Oryza sativa Homoserine dehydrogenase (Os11g0128800)

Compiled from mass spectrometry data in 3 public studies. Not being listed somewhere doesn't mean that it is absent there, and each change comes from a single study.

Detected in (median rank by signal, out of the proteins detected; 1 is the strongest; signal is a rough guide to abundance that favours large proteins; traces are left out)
  cultured cells — #220 of 1900 (1 study)
  seed — #920 of 6000 (1 study)
  leaf — #2100 of 7700 (2 studies, 680 to 3400)